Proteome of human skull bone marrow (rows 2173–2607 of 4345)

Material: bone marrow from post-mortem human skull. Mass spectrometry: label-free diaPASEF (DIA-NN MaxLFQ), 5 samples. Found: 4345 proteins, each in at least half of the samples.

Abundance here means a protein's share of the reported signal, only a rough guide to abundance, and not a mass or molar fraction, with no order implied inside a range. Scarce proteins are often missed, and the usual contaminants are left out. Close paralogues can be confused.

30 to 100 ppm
L-aminoadipate-semialdehyde dehydrogenase-phosphopantetheinyl transferase (AASDHPPT) [Q9NRN7]; ATP-binding cassette sub-family E member 1 (ABCE1) [P61221]; Phosphatidylserine lipase ABHD16A (ABHD16A) [O95870]; Abl interactor 1 (ABI1) [Q8IZP0]; Isobutyryl-CoA dehydrogenase, mitochondrial (ACAD8) [Q9UKU7]; Complex I assembly factor ACAD9, mitochondrial (ACAD9) [Q9H845]; Double-stranded RNA-specific editase 1 (ADARB1) [P78563]; Activity-dependent neuroprotector homeobox protein (ADNP) [Q9H2P0]; 1-acyl-sn-glycerol-3-phosphate acyltransferase beta (AGPAT2) [O15120].
Ferroptosis suppressor protein 1 (AIFM2) [Q9BRQ8]; A-kinase anchor protein 12 (AKAP12) [Q02952]; Succinate-semialdehyde dehydrogenase, mitochondrial (ALDH5A1) [P51649]; Chitobiosyldiphosphodolichol beta-mannosyltransferase (ALG1) [Q9BT22]; UDP-N-acetylglucosamine transferase subunit ALG13 (ALG13) [Q9NP73]; Ankyrin repeat and SAM domain-containing protein 1A (ANKS1A) [Q92625]; Anoctamin-10 (ANO10) [Q9NW15]; AP-3 complex subunit beta-1 (AP3B1) [O00203]; AP-3 complex subunit delta-1 (AP3D1) [O14617].
Apolipoprotein L1 (APOL1) [O14791]; Amyloid-beta precursor protein (APP) [P05067]; Arfaptin-1 (ARFIP1) [P53367]; Rho GTPase-activating protein 17 (ARHGAP17) [Q68EM7]; Rho GTPase-activating protein 35 (ARHGAP35) [Q9NRY4]; Rho GTPase-activating protein 4 (ARHGAP4) [P98171]; Damage-control phosphatase ARMT1 (ARMT1) [Q9H993]; Actin-related protein 2/3 complex subunit 1A (ARPC1A) [Q92747]; Set1/Ash2 histone methyltransferase complex subunit ASH2 (ASH2L) [Q9UBL3].
Phospholipid-transporting ATPase IF (ATP11B) [Q9Y2G3]; Endoplasmic reticulum transmembrane helix translocase (ATP13A1) [Q9HD20]; Sodium/potassium-transporting ATPase subunit alpha-2 (ATP1A2) [P50993]; Sodium/potassium-transporting ATPase subunit beta-3 (ATP1B3) [P54709]; V-type proton ATPase subunit d 1 (ATP6V0D1) [P61421]; D-beta-hydroxybutyrate dehydrogenase, mitochondrial (BDH1) [Q02338]; BRI3-binding protein (BRI3BP) [Q8WY22]; eIF5-mimic protein 1 (BZW2) [Q9Y6E2]; Complement component C6 (C6) [P13671].
Complement component C7 (C7) [P10643]; Adenylyl cyclase-associated protein 2 (CAP2) [P40123]; Macrophage-capping protein (CAPG) [P40121]; Caspase recruitment domain-containing protein 19 (CARD19) [Q96LW7]; Histone-arginine methyltransferase CARM1 (CARM1) [Q86X55]; Cysteine--tRNA ligase, cytoplasmic (CARS1) [P49589]; Cell division cycle and apoptosis regulator protein 1 (CCAR1) [Q8IX12]; Vacuolar fusion protein CCZ1 homolog B (CCZ1B/CCZ1) [P86790]; Complement decay-accelerating factor (CD55) [P08174].
CD63 antigen (CD63) [P08962]; Cyclin-dependent kinase 1 (CDK1) [P06493]; Cyclin-dependent kinase 11B (CDK11B/CDK11A) [P21127]; CUGBP Elav-like family member 1 (CELF1) [Q92879]; Ceramide transfer protein (CERT1) [Q9Y5P4]; Properdin (CFP) [P27918]; Chromodomain-helicase-DNA-binding protein 3 (CHD3/CHD4) [Q12873]; Chromodomain-helicase-DNA-binding protein 4 (CHD4) [Q14839]; Charged multivesicular body protein 4b (CHMP4B) [Q9H444].
Probable cytosolic iron-sulfur protein assembly protein CIAO1 (CIAO1) [O76071]; Cold-inducible RNA-binding protein (CIRBP) [Q14011]; H(+)/Cl(-) exchange transporter 7 (CLCN7) [P51798]; Chloride intracellular channel protein 2 (CLIC2) [O15247]; Clathrin light chain B (CLTB) [P09497]; N-acylneuraminate cytidylyltransferase (CMAS) [Q8NFW8]; Cap-specific mRNA (nucleoside-2'-O-)-methyltransferase 1 (CMTR1) [Q8N1G2]; CNK3/IPCEF1 fusion protein (CNK3/IPCEF1) [G9CGD6]; CCR4-NOT transcription complex subunit 1 (CNOT1) [A5YKK6].
Centriolin (CNTRL) [Q7Z7A1]; COMM domain-containing protein 10 (COMMD10) [Q9Y6G5]; Coronin-7 (CORO7) [P57737]; Carboxypeptidase D (CPD) [O75976]; Serine/threonine-protein phosphatase CPPED1 (CPPED1) [Q9BRF8]; Carboxypeptidase Q (CPQ) [Q9Y646]; Carnitine O-palmitoyltransferase 1, liver isoform (CPT1A) [P50416]; Carnitine O-palmitoyltransferase 2, mitochondrial (CPT2) [P23786]; Carboxypeptidase Z (CPZ) [Q66K79].
Cysteine sulfinic acid decarboxylase (CSAD) [Q9Y600]; Cysteine and glycine-rich protein 1 (CSRP1) [P21291]; Cleavage stimulation factor subunit 1 (CSTF1) [Q05048]; C-terminal-binding protein 1 (CTBP1) [Q13363]; Di-N-acetylchitobiase (CTBS) [Q01459]; Beta-catenin-like protein 1 (CTNNBL1) [Q8WYA6]; CTP synthase 1 (CTPS1) [P17812]; Src substrate cortactin (CTTN) [Q14247]; Cullin-1 (CUL1) [Q13616].
Cullin-2 (CUL2) [Q13617]; Cullin-4B (CUL4B) [Q13620]; CWF19-like protein 1 (CWF19L1) [Q69YN2]; Uncharacterized protein CXorf38 (CXorf38) [Q8TB03]; Cytochrome P450 4F3 (CYP4F3) [Q08477]; Dolichyl-diphosphooligosaccharide--protein glycosyltransferase subunit DAD1 (DAD1) [P61803]; Drebrin-like protein (DBNL) [Q9UJU6]; Lariat debranching enzyme (DBR1) [Q9UK59]; DDB1- and CUL4-associated factor 7 (DCAF7) [P61962].
DNA damage-binding protein 2 (DDB2) [Q92466]; ATP-dependent RNA helicase DDX19A (DDX19A) [Q9NUU7]; ATP-dependent RNA helicase DDX24 (DDX24) [Q9GZR7]; ATP-dependent RNA helicase DDX50 (DDX50) [Q9BQ39]; 2-oxoadipate dehydrogenase complex component E1 (DHTKD1) [Q96HY7]; Dimethyladenosine transferase (DIMT1) [Q9UNQ2]; DnaJ homolog subfamily B member 1 (DNAJB1) [P25685]; DnaJ homolog subfamily B member 2 (DNAJB2) [P25686]; DnaJ homolog subfamily B member 6 (DNAJB6) [O75190].
DnaJ homolog subfamily C member 8 (DNAJC8) [O75937]; DnaJ homolog subfamily C member 9 (DNAJC9) [Q8WXX5]; Dedicator of cytokinesis protein 11 (DOCK11) [Q5JSL3]; Dipeptidyl peptidase 8 (DPP8) [Q6V1X1]; Protein C-mannosyl-transferase DPY19L3 (DPY19L3) [Q6ZPD9]; Dihydropyrimidine dehydrogenase [NADP(+)] (DPYD) [Q12882]; tRNA-dihydrouridine(47) synthase [NAD(P)(+)]-like (DUS3L) [Q96G46]; Dual specificity tyrosine-phosphorylation-regulated kinase 1A (DYRK1A) [Q13627]; Nondiscriminating glutamyl-tRNA synthetase EARS2, mitochondrial (EARS2) [Q5JPH6].
Enoyl-CoA delta isomerase 2 (ECI2) [O75521]; Endothelial differentiation-related factor 1 (EDF1) [O60869]; EF-hand domain-containing protein D2 (EFHD2) [Q96C19]; EH domain-containing protein 4 (EHD4) [Q9H223]; Translation initiation factor eIF2B subunit beta (EIF2B2) [P49770]; Eukaryotic translation initiation factor 2 subunit 2 (EIF2S2) [P20042]; Eukaryotic translation initiation factor 3 subunit G (EIF3G) [O75821]; Eukaryotic translation initiation factor 3 subunit J (EIF3J) [O75822]; Eukaryotic translation initiation factor 4 gamma 1 (EIF4G1) [Q04637].
Elongin-B (ELOB) [Q15370]; Echinoderm microtubule-associated protein-like 4 (EML4) [Q9HC35]; EGF domain-specific O-linked N-acetylglucosamine transferase (EOGT) [Q5NDL2]; Histone acetyltransferase p300 (EP300/CREBBP) [Q09472]; Epidermal growth factor receptor substrate 15 (EPS15) [P42566]; Epidermal growth factor receptor substrate 15-like 1 (EPS15L1) [Q9UBC2]; Endoplasmic reticulum aminopeptidase 2 (ERAP2) [Q6P179]; N-acetyltransferase ESCO2 (ESCO2) [Q56NI9]; Persulfide dioxygenase ETHE1, mitochondrial (ETHE1) [O95571].
Exocyst complex component 4 (EXOC4) [Q96A65]; Exosome complex component RRP41 (EXOSC4) [Q9NPD3]; Exosome complex component RRP46 (EXOSC5) [Q9NQT4]; Coagulation factor VII (F7) [P08709]; Protein FAM114A2 (FAM114A2) [Q9NRY5]; Fatty acyl-CoA reductase 1 (FAR1) [Q8WVX9]; F-box only protein 7 (FBXO7) [Q9Y3I1]; Ficolin-1 (FCN1) [O00602]; FYVE, RhoGEF and PH domain-containing protein 3 (FGD3) [Q5JSP0].
FH1/FH2 domain-containing protein 1 (FHOD1) [Q9Y613]; Formin-like protein 1 (FMNL1) [O95466]; Fructosamine-3-kinase (FN3K) [Q9H479]; Folliculin-interacting protein 2 (FNIP2) [Q9P278]; Forkhead box protein K1 (FOXK1) [P85037]; Protein furry homolog-like (FRYL) [O94915]; RNA-binding protein FUS (FUS/TAF15) [P35637]; Alpha-(1,6)-fucosyltransferase (FUT8) [Q9BYC5]; Gamma-aminobutyric acid receptor-associated protein-like 1 (GABARAPL1) [Q9H0R8].
UDP-glucose 4-epimerase (GALE) [Q14376]; N-acetylgalactosamine kinase (GALK2) [Q01415]; Galactose-1-phosphate uridylyltransferase (GALT) [P07902]; Golgi-specific brefeldin A-resistance guanine nucleotide exchange factor 1 (GBF1) [Q92538]; Rab GDP dissociation inhibitor alpha (GDI1) [P31150]; Gem-associated protein 5 (GEMIN5) [Q8TEQ6]; Golgi apparatus protein 1 (GLG1) [Q92896]; GMP reductase 1 (GMPR) [P36959]; Guanine nucleotide-binding protein subunit alpha-13 (GNA13) [Q14344].
Guanine nucleotide-binding protein G(i) subunit alpha-3 (GNAI3) [P08754]; Golgi membrane protein 1 (GOLM1) [Q8NBJ4]; Platelet glycoprotein Ib alpha chain (GP1BA) [P07359]; Alanine aminotransferase 1 (GPT) [P24298]; Phospholipid hydroperoxide glutathione peroxidase GPX4 (GPX4) [P36969]; GTP-binding protein 1 (GTPBP1) [O00178]; Granzyme K (GZMK) [P49863]; Holocytochrome c-type synthase (HCCS) [P53701]; Haloacid dehalogenase-like hydrolase domain-containing protein 2 (HDHD2) [Q9H0R4].
Heme-binding protein 2 (HEBP2) [Q9Y5Z4]; Putative HLA class I histocompatibility antigen, alpha chain H (HLA-H) [P01893]; Heterogeneous nuclear ribonucleoprotein L-like (HNRNPLL) [Q8WVV9]; Heat shock 70 kDa protein 4 (HSPA4) [P34932]; Insulin-like growth factor 2 (IGF2) [P01344]; Immunoglobulin heavy variable 3-30 (IGHV3-30/IGHV3-30-5) [P01768]; U3 small nucleolar ribonucleoprotein protein IMP4 (IMP4) [Q96G21]; Chromatin-remodeling ATPase INO80 (INO80) [Q9ULG1]; IQ motif and SEC7 domain-containing protein 1 (IQSEC1) [Q6DN90].
Interferon regulatory factor 9 (IRF9) [Q00978]; Immunoglobulin superfamily containing leucine-rich repeat protein (ISLR) [O14498]; Integrin alpha-10 (ITGA10) [O75578]; Integrin alpha-9 (ITGA9) [Q13797]; Integrin alpha-V (ITGAV) [P06756]; Integrin beta-4 (ITGB4) [P16144]; Inter-alpha-trypsin inhibitor heavy chain H3 (ITIH3) [Q06033]; Kelch repeat and BTB domain-containing protein 11 (KBTBD11) [O94819]; Voltage-gated potassium channel subunit beta-2 (KCNAB2) [Q13303].
BTB/POZ domain-containing protein KCTD16 (KCTD16) [Q68DU8]; Lysine-specific histone demethylase 1A (KDM1A) [O60341]; Kinesin-like protein KIF15 (KIF15) [Q9NS87]; Kelch-like protein 41 (KLHL41) [O60662]; Plasma kallikrein (KLKB1) [P03952]; Importin subunit alpha-1 (KPNA2) [P52292]; Kinase suppressor of Ras 1 (KSR1) [Q8IVT5]; Kynurenine--oxoglutarate transaminase 3 (KYAT3) [Q6YP21]; LanC-like protein 2 (LANCL2) [Q9NS86].
Ribosomal biogenesis protein LAS1L (LAS1L) [Q9Y4W2]; Lipopolysaccharide-binding protein (LBP) [P18428]; Lipid droplet-associated hydrolase (LDAH) [Q9H6V9]; LIM domain-binding protein 3 (LDB3) [O75112]; Mitochondrial proton/calcium exchanger protein (LETM1) [O95202]; Galectin-9B (LGALS9B/LGALS9C) [Q3B8N2]; DNA ligase 3 (LIG3) [P49916]; Leukocyte immunoglobulin-like receptor subfamily B member 5 (LILRB5) [O75023]; LIM and senescent cell antigen-like-containing domain protein 1 (LIMS1) [P48059].
Endoplasmic reticulum junction formation protein lunapark (LNPK) [Q9C0E8]; U6 snRNA-associated Sm-like protein LSm4 (LSM4) [Q9Y4Z0]; U6 snRNA-associated Sm-like protein LSm6 (LSM6) [P62312]; Leukotriene C4 synthase (LTC4S) [Q16873]; Putative RNA-binding protein Luc7-like 1 (LUC7L/LUC7L2) [Q9NQ29]; Tyrosine-protein kinase Lyn (LYN) [P07948]; Acyl-protein thioesterase 1 (LYPLA1) [O75608]; Acyl-protein thioesterase 2 (LYPLA2) [O95372]; Cation-dependent mannose-6-phosphate receptor (M6PR) [P20645].
Alpha-mannosidase 2 (MAN2A1) [Q16706]; Alpha-mannosidase 2C1 (MAN2C1) [Q9NTJ4]; Dual specificity mitogen-activated protein kinase kinase 1 (MAP2K1) [Q02750]; Dual specificity mitogen-activated protein kinase kinase 2 (MAP2K2) [P36507]; Dual specificity mitogen-activated protein kinase kinase 7 (MAP2K7) [O14733]; Mitogen-activated protein kinase kinase kinase 4 (MAP3K4) [Q9Y6R4]; Mitogen-activated protein kinase kinase kinase 5 (MAP3K5) [Q99683]; MAP kinase-activated protein kinase 2 (MAPKAPK2) [P49137]; Protein max (MAX) [P61244].
Muscleblind-like protein 1 (MBNL1) [Q9NR56]; Mast cell-expressed membrane protein 1 (MCEMP1) [Q8IX19]; Mini-chromosome maintenance complex-binding protein (MCMBP) [Q9BTE3]; NADP-dependent malic enzyme, mitochondrial (ME3) [Q16798]; MTOR-associated protein MEAK7 (MEAK7) [Q6P9B6]; Mediator of RNA polymerase II transcription subunit 1 (MED1) [Q15648]; Protein MEMO1 (MEMO1) [Q9Y316]; Multiple inositol polyphosphate phosphatase 1 (MINPP1) [Q9UNW1]; Multimerin-2 (MMRN2) [Q9H8L6].
M-phase phosphoprotein 8 (MPHOSPH8) [Q99549]; Myosin phosphatase Rho-interacting protein (MPRIP) [Q6WCQ1]; Large ribosomal subunit protein bL19m (MRPL19) [P49406]; Large ribosomal subunit protein uL24m (MRPL24) [Q96A35]; Large ribosomal subunit protein mL37 (MRPL37) [Q9BZE1]; Large ribosomal subunit protein bL9m (MRPL9) [Q9BYD2]; Small ribosomal subunit protein mS22 (MRPS22) [P82650]; Small ribosomal subunit protein mS27 (MRPS27) [Q92552]; Small ribosomal subunit protein bS6m (MRPS6) [P82932].
S-methyl-5'-thioadenosine phosphorylase (MTAP) [Q13126]; Phosphatidylinositol-3,5-bisphosphate 3-phosphatase MTMR6 (MTMR6) [Q9Y217]; Myotubularin-related protein 9 (MTMR9) [Q96QG7]; Myotrophin (MTPN) [P58546]; Matrix remodeling-associated protein 8 (MXRA8) [Q9BRK3]; c-Myc-binding protein (MYCBP) [Q99417]; E3 ubiquitin-protein ligase MYCBP2 (MYCBP2) [O75592]; Myeloid differentiation primary response protein MyD88 (MYD88) [Q99836]; Myosin-1 (MYH1) [P12882].
Myosin light chain 5 (MYL5) [Q02045]; Unconventional myosin-Ib (MYO1B) [O43795]; Myomesin-3 (MYOM3) [Q5VTT5]; NAD kinase 2, mitochondrial (NADK2) [Q4G0N4]; ATP-dependent (S)-NAD(P)H-hydrate dehydratase (NAXD) [Q8IW45]; Nuclear cap-binding protein subunit 1 (NCBP1) [Q09161]; Neutrophil cytosol factor 4 (NCF4) [Q15080]; Nck-associated protein 1 (NCKAP1) [Q9Y2A7]; NADH dehydrogenase [ubiquinone] 1 alpha subcomplex subunit 10, mitochondrial (NDUFA10) [O95299].
NADH dehydrogenase [ubiquinone] 1 alpha subcomplex subunit 12 (NDUFA12) [Q9UI09]; NADH dehydrogenase [ubiquinone] 1 alpha subcomplex subunit 8 (NDUFA8) [P51970]; Acyl carrier protein, mitochondrial (NDUFAB1) [O14561]; NADH dehydrogenase [ubiquinone] iron-sulfur protein 5 (NDUFS5) [O43920]; Serine/threonine-protein kinase Nek9 (NEK9) [Q8TD19]; Nuclear factor NF-kappa-B p105 subunit (NFKB1) [P19838]; NLR family CARD domain-containing protein 4 (NLRC4) [Q9NPP4]; Neuropilin-1 (NRP1) [O14786]; Cytosolic 5'-nucleotidase 3A (NT5C3A) [Q9H0P0].
NEDD8 ultimate buster 1 (NUB1) [Q9Y5A7]; Acyl-coenzyme A diphosphatase NUDT19 (NUDT19) [A8MXV4]; ADP-sugar pyrophosphatase (NUDT5) [Q9UKK9]; Nucleoporin p54 (NUP54) [Q7Z3B4]; Nuclear pore complex protein Nup85 (NUP85) [Q9BW27]; Nuclear pore complex protein Nup88 (NUP88) [Q99567]; 2'-5'-oligoadenylate synthase 2 (OAS2) [P29728]; Dynamin-like GTPase OPA1, mitochondrial (OPA1) [O60313]; Inactive ubiquitin thioesterase OTULINL (OTULINL) [Q9NUU6].
Polyadenylate-binding protein 4 (PABPC4) [Q13310]; Protein polybromo-1 (PBRM1) [Q86U86]; Pre-B-cell leukemia transcription factor-interacting protein 1 (PBXIP1) [Q96AQ6]; Pterin-4-alpha-carbinolamine dehydratase 2 (PCBD2) [Q9H0N5]; Poly(rC)-binding protein 2 (PCBP2) [Q15366]; Phosphoenolpyruvate carboxykinase, cytosolic [GTP] (PCK1) [P35558]; Phosphatidylcholine transfer protein (PCTP) [Q9UKL6]; Programmed cell death protein 5 (PDCD5) [O14737]; Sister chromatid cohesion protein PDS5 homolog B (PDS5B) [Q9NTI5].
Chronophin (PDXP) [Q96GD0]; Peroxisomal membrane protein 11B (PEX11B) [O96011]; ATP-dependent 6-phosphofructokinase, platelet type (PFKP) [Q01813]; 6-phosphogluconolactonase (PGLS) [O95336]; Phosphoacetylglucosamine mutase (PGM3) [O95394]; Phosphatidylinositol 4-kinase alpha (PI4KA) [P42356]; GPI-anchor transamidase (PIGK) [Q92643]; Phosphatidylinositol 4,5-bisphosphate 3-kinase catalytic subunit delta isoform (PIK3CD) [O00329]; Phosphoinositide 3-kinase regulatory subunit 4 (PIK3R4) [Q99570].
Peptidyl-prolyl cis-trans isomerase NIMA-interacting 1 (PIN1) [Q13526]; Pirin (PIR) [O00625]; Tissue-type plasminogen activator (PLAT) [P00750]; Phospholipase B-like 1 (PLBD1) [Q6P4A8]; Perilipin-3 (PLIN3) [O60664]; Pinin (PNN) [Q9H307]; GDP-fucose protein O-fucosyltransferase 1 (POFUT1) [Q9H488]; Polymerase delta-interacting protein 3 (POLDIP3) [Q9BY77]; Protoporphyrinogen oxidase (PPOX) [P50336].
Serine/threonine-protein phosphatase PP1-alpha catalytic subunit (PPP1CA) [P62136]; Serine/threonine-protein phosphatase 6 regulatory subunit 3 (PPP6R3) [Q5H9R7]; Phosphatidylinositol 3,4,5-trisphosphate-dependent Rac exchanger 1 protein (PREX1) [Q8TCU6]; Perforin-1 (PRF1) [P14222]; 5'-AMP-activated protein kinase subunit gamma-1 (PRKAG1) [P54619]; Endothelial protein C receptor (PROCR) [Q9UNN8]; Serine/threonine-protein kinase PRP4 homolog (PRP4K) [Q13523]; Phosphoribosyl pyrophosphate synthase-associated protein 1 (PRPSAP1) [Q14558]; Prostaglandin F2 receptor negative regulator (PTGFRN) [Q9P2B2].
Tyrosine-protein phosphatase non-receptor type 23 (PTPN23) [Q9H3S7]; Receptor-type tyrosine-protein phosphatase beta (PTPRB) [P23467]; Receptor-type tyrosine-protein phosphatase S (PTPRS) [Q13332]; Poly(U)-binding-splicing factor PUF60 (PUF60) [Q9UHX1]; Dihydropteridine reductase (QDPR) [P09417]; Queuosine 5'-phosphate N-glycosylase/hydrolase (QNG1) [Q5T6V5]; Ras-related protein Rab-27B (RAB27B) [O00194]; Ras-related protein Rab-32 (RAB32) [Q13637]; Guanine nucleotide exchange factor MSS4 (RABIF) [P47224].
Double-strand-break repair protein rad21 homolog (RAD21) [O60216]; Retinoic acid receptor responder protein 2 (RARRES2) [Q99969]; Ribonucleoprotein PTB-binding 1 (RAVER1) [Q8IY67]; ATP-dependent DNA helicase Q1 (RECQL) [P46063]; N-acylglucosamine 2-epimerase (RENBP) [P51606]; Replication factor C subunit 1 (RFC1) [P35251]; Raftlin (RFTN1) [Q14699]; Mitochondrial Rho GTPase 1 (RHOT1) [Q8IXI2]; E3 ubiquitin-protein ligase BRE1B (RNF40) [O75150].
RNA-binding protein with serine-rich domain 1 (RNPS1) [Q15287]; Rho-associated protein kinase 1 (ROCK1) [Q13464]; RRP12-like protein (RRP12) [Q5JTH9]; Lysine-specific demethylase RSBN1L (RSBN1L) [Q6PCB5]; Reticulon-1 (RTN1) [Q16799]; Scaffold attachment factor B2 (SAFB2) [Q14151]; Sterile alpha motif domain-containing protein 1 (SAMD1) [Q6SPF0]; SAP domain-containing ribonucleoprotein (SARNP) [P82979]; Lysosome membrane protein 2 (SCARB2) [Q14108].
SEC14-like protein 2 (SEC14L2) [O76054]; Protein transport protein Sec24B (SEC24B) [O95487]; Protein transport protein Sec61 subunit alpha isoform 1 (SEC61A1) [P61619]; Septin-5 (SEPTIN5) [Q99719]; Protein Z-dependent protease inhibitor (SERPINA10) [Q9UK55]; Serpin B8 (SERPINB8) [P50452]; Splicing factor 3A subunit 3 (SF3A3) [Q12874]; SH3 domain-binding protein 1 (SH3BP1) [Q9Y3L3]; Endophilin-B1 (SH3GLB1) [Q9Y371].
SH3 domain-containing kinase-binding protein 1 (SH3KBP1) [Q96B97]; Serine hydroxymethyltransferase, cytosolic (SHMT1) [P34896]; Sialate O-acetylesterase (SIAE) [Q9HAT2]; Tyrosine-protein phosphatase non-receptor type substrate 1 (SIRPA) [P78324]; Electrogenic aspartate/glutamate antiporter SLC25A12, mitochondrial (SLC25A12) [O75746]; Mitochondrial outer membrane protein SLC25A46 (SLC25A46) [Q96AG3]; Long-chain fatty acid transport protein 3 (SLC27A3) [Q5K4L6]; Choline transporter-like protein 2 (SLC44A2) [Q8IWA5]; Sodium/calcium exchanger 3 (SLC8A3) [P57103].
Schlafen family member 5 (SLFN5) [Q08AF3]; SWI/SNF complex subunit SMARCC1 (SMARCC1) [Q92922]; Structural maintenance of chromosomes protein 2 (SMC2) [O95347]; Sphingomyelin phosphodiesterase 4 (SMPD4) [Q9NXE4]; U1 small nuclear ribonucleoprotein A (SNRPA) [P09012]; NHP2-like protein 1 (SNU13) [P55769]; Sorting nexin-15 (SNX15) [Q9NRS6]; Sorting nexin-33 (SNX33) [Q8WV41]; Sorting nexin-8 (SNX8) [Q9Y5X2].
Spartin (SPART) [Q8N0X7]; Signal recognition particle receptor subunit alpha (SRPRA) [P08240]; Serine/threonine-protein kinase 4 (STK4) [Q13043]; Serine-threonine kinase receptor-associated protein (STRAP) [Q9Y3F4]; Striatin-3 (STRN3) [Q13033]; Syntaxin-11 (STX11) [O75558]; Succinate--CoA ligase [GDP-forming] subunit beta, mitochondrial (SUCLG2) [Q96I99]; Sulfotransferase 1A1 (SULT1A1) [P50225]; SUN domain-containing protein 1 (SUN1) [O94901].
Sulfite oxidase, mitochondrial (SUOX) [P51687]; Transcription elongation factor SPT6 (SUPT6H) [Q7KZ85]; Switch-associated protein 70 (SWAP70) [Q9UH65]; Synaptogyrin-2 (SYNGR2) [O43760]; Transcription initiation factor TFIID subunit 1 (TAF1) [P21675]; TATA-binding protein-associated factor 2N (TAF15) [Q92804]; Serine/threonine-protein kinase TAO3 (TAOK3) [Q9H2K8]; Antigen peptide transporter 1 (TAP1) [Q03518]; TBC1 domain family member 2B (TBC1D2B) [Q9UPU7].
Tubulin-specific chaperone D (TBCD) [Q9BTW9]; Tubulin-specific chaperone cofactor E-like protein (TBCEL) [Q5QJ74]; Treacle protein (TCOF1) [Q13428]; T-complex protein 11-like protein 1 (TCP11L1) [Q9NUJ3]; Telomere length regulation protein TEL2 homolog (TELO2) [Q9Y4R8]; Protein TFG (TFG) [Q92734]; Transforming growth factor-beta receptor-associated protein 1 (TGFBRAP1) [Q8WUH2]; Thimet oligopeptidase (THOP1) [P52888]; Metalloproteinase inhibitor 3 (TIMP3) [P35625].
Thymidine kinase 2, mitochondrial (TK2) [O00142]; Transmembrane 9 superfamily member 3 (TM9SF3) [Q9HD45]; Transmembrane 9 superfamily member 4 (TM9SF4) [Q92544]; Tropomodulin-1 (TMOD1) [P28289]; Thymosin beta-4 (TMSB4X) [P62328]; Tumor necrosis factor alpha-induced protein 2 (TNFAIP2) [Q03169]; Transportin-3 (TNPO3) [Q9Y5L0]; Tenascin-X (TNXB) [P22105]; Quinone oxidoreductase PIG3 (TP53I3) [Q53FA7].
Thiopurine S-methyltransferase (TPMT) [P51580]; Trafficking protein particle complex subunit 1 (TRAPPC1) [Q9Y5R8]; Tripartite motif-containing protein 10 (TRIM10) [Q9UDY6]; E3 ubiquitin-protein ligase TRIM58 (TRIM58) [Q8NG06]; Tetratricopeptide repeat protein 1 (TTC1) [Q99614]; Tubulin beta-4A chain (TUBB4A) [P04350]; Gamma-tubulin complex component 2 (TUBGCP2) [Q9BSJ2]; Twinfilin-2 (TWF2) [Q6IBS0]; Ubiquitin-conjugating enzyme E2 K (UBE2K) [P61086].
Ubiquitin conjugation factor E4 A (UBE4A) [Q14139]; Ubiquitin-like domain-containing CTD phosphatase 1 (UBLCP1) [Q8WVY7]; Ubiquilin-1 (UBQLN1) [Q9UMX0]; Ubiquitin carboxyl-terminal hydrolase isozyme L1 (UCHL1) [P09936]; Ubiquitin carboxyl-terminal hydrolase isozyme L3 (UCHL3) [P15374]; UDP-glucose 6-dehydrogenase (UGDH) [O60701]; UDP-glucose:glycoprotein glucosyltransferase 2 (UGGT2/UGGT1) [Q9NYU1]; Regulator of nonsense transcripts 2 (UPF2) [Q9HAU5]; Regulator of nonsense transcripts 3B (UPF3B) [Q9BZI7].
Cytochrome b-c1 complex subunit 6, mitochondrial (UQCRH) [P07919]; Ubiquitin carboxyl-terminal hydrolase 47 (USP47) [Q96K76]; Vesicle-associated membrane protein 5 (VAMP5) [O95183]; Vesicle-associated membrane protein 8 (VAMP8) [Q9BV40]; Non-selective voltage-gated ion channel VDAC3 (VDAC3) [Q9Y277]; Vacuolar protein sorting-associated protein 18 homolog (VPS18) [Q9P253]; Vacuolar protein sorting-associated protein 33B (VPS33B) [Q9H267]; Actin nucleation-promoting factor WAS (WAS) [P42768]; WD repeat-containing protein 81 (WDR81) [Q562E7].
WD repeat domain phosphoinositide-interacting protein 2 (WIPI2) [Q9Y4P8]; ATPase WRNIP1 (WRNIP1) [Q96S55]; Pre-mRNA-splicing factor SYF1 (XAB2) [Q9HCS7]; Exportin-T (XPOT) [O43592]; Tyrosine--tRNA ligase, cytoplasmic (YARS1) [P54577]; Tyrosine--tRNA ligase, mitochondrial (YARS2) [Q9Y2Z4]; YLP motif-containing protein 1 (YLPM1) [P49750]; Ubiquitin thioesterase OTU1 (YOD1) [Q5VVQ6]; Zinc finger CCCH-type antiviral protein 1 (ZC3HAV1) [Q7Z2W4].
Zinc finger CCCH-type antiviral protein 1-like (ZC3HAV1L) [Q96H79]; Zinc finger protein 22 (ZNF22) [P17026]; Uncharacterized protein ZSWIM9 (ZSWIM9) [Q86XI8].